Title: HERC4 (HECT and RLD domain containing E3 ubiquitin protein ligase 4), Equus caballus [ENSECAP00000013978]

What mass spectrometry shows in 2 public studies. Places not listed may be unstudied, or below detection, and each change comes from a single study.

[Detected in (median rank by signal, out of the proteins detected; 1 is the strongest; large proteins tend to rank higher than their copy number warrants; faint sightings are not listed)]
- right atrium [#1500 of 4800 (1 study)]
- right ventricle [#1500 of 4600 (1 study)]
- left atrium [#1600 of 4500 (1 study)]
- left ventricle [#1700 of 4500 (1 study)]
- deep digital flexor tendon [#2600 of 3900 (1 study)]
- common digital extensor tendon [#2600 of 3800 (1 study)]
- superficial digital flexor tendon [#3000 of 4600 (1 study)]